== Protein changes in mouse NIH 3T3 fibroblasts grown in 10% versus 1% fetal calf serum ==

NIH 3T3 mouse fibroblasts were cultured for 48 h in either 10% or 1% fetal calf serum. Serum growth factors drive proliferation, so the 10% culture holds more cells in G2/M. Serum also supplies lipoproteins and other nutrients. The comparison was made to ask how faster proliferation reshapes protein output from mRNAs with different codon usage.

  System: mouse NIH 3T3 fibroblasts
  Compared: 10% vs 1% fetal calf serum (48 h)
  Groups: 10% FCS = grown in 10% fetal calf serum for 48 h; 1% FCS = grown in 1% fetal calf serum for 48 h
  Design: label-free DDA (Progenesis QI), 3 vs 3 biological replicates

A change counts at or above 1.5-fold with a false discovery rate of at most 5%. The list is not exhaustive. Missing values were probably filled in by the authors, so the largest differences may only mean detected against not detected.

Of 5668 proteins tested, 17 were higher and 8 lower in “10% FCS” than in “1% FCS”.

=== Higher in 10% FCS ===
  Ckmt1 – Creatine kinase U-type, mitochondrial | 24x, 3/3 agree, q=0.008
  Midn – Midnolin | 20x, 3/3 agree, q=0.008
  Trerf1 – Transcriptional-regulating factor 1 | 8.9x, 3/3 agree, q=0.008
  Cx3cl1 – Fractalkine | 6.5x, 3/3 agree, q=0.04
  Utp14b – U3 small nucleolar RNA-associated protein 14 homolog B | 6.5x, 3/3 agree, q=0.04
  Brms1l – Breast cancer metastasis-suppressor 1-like protein | 6x, 3/3 agree, q=0.03
  Cdkn2aipnl – CDKN2AIP N-terminal-like protein | 5.7x, 3/3 agree, q=0.02
  Slc39a8 – Metal cation symporter ZIP8 | 5.6x, 3/3 agree, q=0.01
  Morf4l1 – Mortality factor 4-like protein 1 | 4.6x, 3/3 agree, q=0.03
  Ttc21b – Tetratricopeptide repeat protein 21B | 4.5x, 3/3 agree, q=0.005
  Aox3 – Aldehyde oxidase 3 | 4.3x, 3/3 agree, q=0.05
  Htt – Huntingtin | 3.5x, 3/3 agree, q=0.005
  Naf1 – H/ACA ribonucleoprotein complex non-core subunit NAF1 | 3.5x, 3/3 agree, q=0.04
  Dido1 – Death-inducer obliterator 1 | 3.5x, 3/3 agree, q=0.02
  Bckdk – Branched-chain alpha-ketoacid dehydrogenase kinase | 2.9x, 3/3 agree, q=0.01
  Exosc9 – Exosome complex component RRP45 | 2.7x, 3/3 agree, q=0.04
  Il1rl1 – Interleukin-1 receptor-like 1 | 2x, 3/3 agree, q=0.04

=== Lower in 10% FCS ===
  Col3a1 – Collagen alpha-1(III) chain | 5.5x, 3/3 agree, q=0.04
  Lss – Lanosterol synthase | 2.7x, 3/3 agree, q=0.005
  Crabp2 – Cellular retinoic acid-binding protein 2 | 2.2x, 3/3 agree, q=0.05
  Mvk – Mevalonate kinase | 2.1x, 3/3 agree, q=0.03
  Aacs – Acetoacetyl-CoA synthetase | 2x, 3/3 agree, q=0.01
  Sorbs3 – Vinexin | 1.9x, 3/3 agree, q=0.04
  Nsdhl – Sterol-4-alpha-carboxylate 3-dehydrogenase, decarboxylating | 1.8x, 3/3 agree, q=0.02
  Rock1 – Rho-associated protein kinase 1 | 1.7x, 3/3 agree, q=0.04

Several cholesterol-synthesis enzymes are lower in 10% serum: lanosterol synthase, mevalonate kinase and NSDHL, along with acetoacetyl-CoA synthetase. This fits a supply of cholesterol from serum lipoproteins suppressing sterol synthesis, and is not necessarily a direct effect of proliferation. Collagen III is also lower. Mitochondrial creatine kinase and midnolin show the largest increases.